# Metabolites in circulating CD8+ T cells from untreated mice bearing orthotopic pancreatic tumors (positive-mode LC-MS)

Mice were implanted in the pancreas with KPC-derived tumor cells and left untreated, and CD8+ T cells were enriched from cardiac blood by negative selection after red-cell lysis. Cell pellets were extracted with cold methanol, acetonitrile and water and measured in positive ionization mode. The group is the reference for animals given radiation and a PD-1-targeted IL-2 variant that avoids the high-affinity IL-2 receptor alpha chain.

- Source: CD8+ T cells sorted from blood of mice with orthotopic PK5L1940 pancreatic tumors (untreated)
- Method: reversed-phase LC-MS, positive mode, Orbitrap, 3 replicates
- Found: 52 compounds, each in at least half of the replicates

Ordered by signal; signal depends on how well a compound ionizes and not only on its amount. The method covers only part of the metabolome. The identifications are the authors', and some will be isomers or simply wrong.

CAR 2:0; CAR 16:0; Sphingosine; Choline; Carnitine; Valine; CAR 18:0; CAR 18:1; Tryptophan; Creatinine; AMP; Nicotinic acid mononucleotide; Leucine or Isoleucine; CoA 18:2; CAR 3:0; Arginine; Acetylcholine; Phenylalanine; Spermidine; Taurine.
Glutamic acid; Alanine; CAR 20:4; N-Methylethanolamine phosphate; CAR 4:0;DC; Tyrosine; CAR 4:0;OH; GMP; CAR 14:0; Lysine; Biliverdin; Pantothenic acid; Aspartic acid; Asparagine; CAR 16:1; Threonine; CAR 5:0;OH; Histidine; CAR 4:0; Anthranilic acid.
Methionine; Epinephrine; Spermine; Serine; Ornithine; CMP-N-acetylneuraminic acid; Xanthine; Allantoic acid; gamma-Glutamyl-gamma-aminobutyric acid; Dopamine; CAR 14:1; Putrescine.

Acetylcarnitine leads the list, followed by long-chain acylcarnitines (16:0, 18:0, 18:1) and free carnitine, pointing to active fatty-acid transport into mitochondria. Choline, sphingosine and valine are also prominent, with other essential amino acids and polyamines such as spermidine further down. Catecholamines like epinephrine and dopamine likely reflect carryover from blood rather than T-cell synthesis.